Man2a2 (Alpha-mannosidase 2x), Mus musculus

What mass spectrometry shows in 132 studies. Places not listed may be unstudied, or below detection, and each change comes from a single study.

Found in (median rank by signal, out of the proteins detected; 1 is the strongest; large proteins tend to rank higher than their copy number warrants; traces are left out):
- cerebrospinal fluid: rank 550 of 1800 (5 studies, 310 to 780)
- tibialis anterior muscle: rank 840 of 2500 (2 studies, 410 to 1300)
- quadriceps muscle: rank 1000 of 3600 (2 studies, 980 to 1100)
- blood plasma: rank 800 of 1700 (2 studies, 610 to 990)
- triceps brachii muscle: rank 930 of 2000 (1 study)
- gastrocnemius muscle: rank 1400 of 3800 (4 studies, 930 to 1900)
- Purkinje cells: rank 1200 of 2600 (1 study)
- primary neurons: rank 2300 of 9200 (1 study)
- visceral adipose tissue: rank 2500 of 8700 (1 study)
- muscle: rank 1600 of 3500 (1 study)
- subcutaneous adipose tissue: rank 2500 of 8700 (1 study)
- muscle stem cells: rank 2300 of 6900 (1 study)
- skeletal muscle: rank 1800 of 3700 (12 studies, middle half 1500 to 2300)
- retina: rank 2600 of 6100 (5 studies, 1000 to 2900)
- dorsal root ganglion: rank 3100 of 7900 (3 studies, 2000 to 4500)
- forebrain excitatory neurons: rank 2400 of 4700 (1 study)
- rectus femoris muscle: rank 1800 of 2700 (1 study)
- cortical cultures: rank 2300 of 4200 (1 study)
- striatum: rank 3400 of 8800 (1 study)
- γδT17 cells: rank 2900 of 6100 (1 study)
- glomeruli: rank 3600 of 9700 (1 study)
- cortex: rank 3000 of 6700 (1 study)
- cortical cultures (Mus musculus with Human alphaherpesvirus 1): rank 2400 of 4100 (1 study)
- epididymal white adipose tissue: rank 3300 of 6700 (2 studies, 2200 to 4300)
- astrocytes: rank 3300 of 6800 (2 studies, 3000 to 3700)
- primary myoblasts: rank 2600 of 4100 (1 study)
- pancreatic islets: rank 3800 of 8500 (2 studies, 3600 to 4000)
- CD8 T cells: rank 3400 of 6800 (2 studies, 2600 to 4300)
- brown adipose tissue: rank 3000 of 5400 (4 studies, 2900 to 3700)
- spinal cord stem cell cultures: rank 3000 of 4900 (1 study)
- neural retina: rank 3400 of 6200 (2 studies, 3300 to 3600)
- fibroblasts: rank 3900 of 7900 (1 study)
- lung fibroblasts: rank 3700 of 7100 (1 study)
- cortical neurons (Mus musculus with West Nile virus): rank 3100 of 4800 (1 study)
- liver-recruited macrophages: rank 3000 of 4600 (1 study)
- Ba/F3 cells: rank 3100 of 4900 (1 study)
- NSC-34 cells: rank 3500 of 6300 (1 study)
- cortical neurons: rank 3900 of 7300 (2 studies, 3600 to 4200)
- bone marrow-derived macrophages: rank 4100 of 8000 (2 studies, 3400 to 4800)
- liver: rank 3600 of 6000 (5 studies, 3000 to 7400)
- cortical astrocytes: rank 3800 of 6500 (1 study)
- microglia: rank 4000 of 7000 (5 studies, 3200 to 5600)
- podocytes: rank 4100 of 7400 (1 study)
- forebrain: rank 4200 of 7600 (1 study)
- brain endothelial cells: rank 4100 of 7200 (1 study)
- MIN6 cells: rank 4500 of 8300 (1 study)
- soleus muscle: rank 3500 of 5000 (3 studies, 3000 to 3500)
- brain: rank 4400 of 7800 (5 studies, 3000 to 5400)
- IMG microglial cells: rank 4500 of 8100 (1 study)
- hepatoma cells: rank 4600 of 8600 (1 study)
- adipose tissue: rank 4000 of 6500 (1 study)
- N9 microglia: rank 3900 of 6300 (1 study)
- cancer-associated fibroblasts: rank 3700 of 5500 (1 study)
- hippocampal neurons: rank 4300 of 7300 (2 studies, 4200 to 4400)
- thoracic aorta: rank 4400 of 7900 (1 study)
- gonadal white adipocytes: rank 4400 of 7600 (1 study)
- hippocampus: rank 4300 of 7300 (5 studies, 2100 to 5200)
- testis: rank 4300 of 7200 (5 studies, 240 to 5000)
- neural stem cells: rank 4200 of 6500 (2 studies, 2200 to 6100)
- cardiac outflow tract: rank 4100 of 6200 (1 study)
- immortalized bone marrow-derived macrophages: rank 4100 of 6300 (1 study)
- cerebral cortex: rank 4800 of 8600 (1 study)
- cytotoxic T cells: rank 4300 of 6800 (2 studies, 4000 to 4600)
- round spermatids: rank 4500 of 7000 (1 study)
- colon: rank 4800 of 7500 (1 study)
- BV-2 cells: rank 5000 of 8100 (1 study)
- kidney glomerulus: rank 5300 of 8800 (1 study)
- cerebellum: rank 4800 of 7000 (2 studies, 4700 to 4900)
- lung: rank 5300 of 8400 (3 studies, 2300 to 5400)
- embryo head: rank 5000 of 7400 (1 study)
- cultured microglia: rank 4900 of 7000 (1 study)
- spinal cord macrophages: rank 5400 of 8400 (1 study)
- thalamus: rank 5800 of 8800 (1 study)

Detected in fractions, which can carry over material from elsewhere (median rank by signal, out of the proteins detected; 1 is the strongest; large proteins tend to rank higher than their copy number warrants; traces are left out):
- adipocytes, extracellular vesicles: rank 460 of 1800 (1 study)
- gastrocnemius muscle, soluble fraction: rank 1300 of 4300 (1 study)

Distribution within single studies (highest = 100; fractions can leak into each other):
- skeletal muscle 100, heart 36, bone marrow 35, brain 34, down to large intestine 16
- fractions of 4T1 cells: 2800 g pellet 100, motile vesicles 50, large extracellular vesicles 26, blebbisomes 22, down to small extracellular vesicles 20

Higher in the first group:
- Myc knockout vs control [splenic follicular B cells from mice, sorted and activated in culture with anti-IgM and IL-4 for 24 h]: 1.6-fold (n=3)
- anti-CD40 + IL-4 (40 h) vs naive [B cells purified from lymph nodes of adult C57BL/6 mice]: 1.8-fold (n=3)
- anti-IgM (40 h) vs naive [B cells purified from lymph nodes of adult C57BL/6 mice]: 2.3-fold (n=3)
- CYLD-deficient vs wild-type, day 3 of reprogramming [mouse embryonic fibroblasts and early iPSC colonies during reprogramming with Yamanaka factors]: 2.7-fold (n=3)
- 50 nM rapamycin (40 h) vs DMSO in Ctu1 knockout cells [mouse EPP2 pancreatic cancer cells with doxycycline-induced Cas9]: 1.5-fold (n=5)
- 50 nM rapamycin (40 h) vs DMSO in Elp3 knockout cells [mouse EPP2 pancreatic cancer cells with doxycycline-induced Cas9]: 1.7-fold (n=5)
- bleomycin-induced fibrosis at day 28 vs healthy day 0 [lung tissue of mice]: 1.6-fold (n=4)
- cerulein-induced acute pancreatitis vs sham [pancreas of mice]: quantified only in AP (n=6)
- early pachytene vs zygotene spermatocytes [sorted male germ cells from mouse testis]: 1.5-fold (n=3)
- early diplotene vs late pachytene spermatocytes [sorted male germ cells from mouse testis]: 1.8-fold (n=3)
- hypoxia vs normoxia, wild type [murine T cells]: 1.5-fold (n=4)

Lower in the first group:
- quizartinib (24 h) vs untreated [mouse Ba/F3 cells expressing FLT3-ITD with the insertion in the juxtamembrane domain]: 1.6-fold (n=4)
- quizartinib (24 h) vs untreated [mouse Ba/F3 cells expressing FLT3-ITD with the insertion in the tyrosine kinase domain]: 1.6-fold (n=4)
- LPS (10 ng/ml, 24 h) vs untreated [bone marrow-derived macrophages differentiated in vitro with M-CSF from C57BL/6J mice]: 2.4-fold (n=4)
- 4 weeks vs 1 week of age [brain of C57BL/6J mice]: 1.6-fold (n=9)
- FOXK1 overexpression vs empty vector, both activated with CD3/CD28 for 48 h [primary CD4+ T cells from mice transduced with a Foxk1 vector vs primary CD4+ T cells from mice transduced with an empty vector]: 2.2-fold (n=4)
- medium from Atg7 knockout adipocytes vs medium from wild type adipocytes, both on high-fat diet [medium conditioned for 24 h by gonadal white adipose tissue adipocytes from high-fat-diet-fed mice]: 1.7-fold (n=4)
- CCDC134 knockout vs control sgRen [Hoxb8-immortalized myeloid progenitors from C57BL/6 mice differentiated into macrophages in culture]: 2.1-fold (n=4)
- LPS (24 h) vs untreated, in wild type cells [immortalized adult-derived mouse microglial (IMG) cells]: 1.7-fold (n=3)
- LPS (24 h) vs untreated, in Kdm5b knockout cells [immortalized adult-derived mouse microglial (IMG) cells]: 1.9-fold (n=3)
- Slc6a6 (TauT) knockout vs wild type [Lin-negative leukemia stem cells sorted from spleens of leukemic mice]: 1.9-fold (n=5)
- round spermatids vs late diplotene spermatocytes [sorted male germ cells from mouse testis]: 1.5-fold (n=3)
- exercise training vs sedentary [triceps muscle of mice]: 1.5-fold (n=5)

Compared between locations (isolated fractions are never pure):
- MoVes vs small EVs [extracellular vesicles from mouse 4T1 breast cancer cells]: 2.7-fold higher (n=3)
- nucleus vs whole cell input [mouse neural stem cells]: 1.7-fold higher (n=4)
- outer nuclear layer vs photoreceptor segments, in control mice [Mus musculus]: 1.5-fold lower (n=6)

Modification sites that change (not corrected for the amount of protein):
- S107 O-GalNAc glycosylation (Q8BRK9): Galnt3 knockout vs wild type [submandibular gland of six-month-old male mice]: 1.6-fold higher (n=2)